Plasmodium falciparum PF3D7_0801400, Uncharacterized protein [A0A5K1K9E5]

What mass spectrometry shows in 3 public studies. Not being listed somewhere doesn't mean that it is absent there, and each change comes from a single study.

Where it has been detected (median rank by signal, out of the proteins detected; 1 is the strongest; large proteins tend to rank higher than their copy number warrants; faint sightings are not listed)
cultured cells; rank 1000 of 4100 (1 study)
gametocytes; rank 920 of 3300 (2 studies, 860 to 970)

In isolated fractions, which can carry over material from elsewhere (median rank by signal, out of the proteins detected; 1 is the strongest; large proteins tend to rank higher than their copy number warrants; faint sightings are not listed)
gametocytes, 25-35% sucrose fraction; rank 120 of 1600 (1 study)
gametocytes, 35-45% sucrose fraction; rank 340 of 1700 (1 study)

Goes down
Plasmodium falciparum gametocytes in cultured human red blood cells; GD1 knockout vs wild type, day 3: 15-fold (n=5)
Plasmodium falciparum gametocytes in cultured human red blood cells; GD1 knockout vs wild type, day 5: 12-fold (n=5)
Plasmodium falciparum IGP2 gametocytes in cultured human red blood cells; DPL deletion vs wild type, day 9: 1.8-fold (n=4)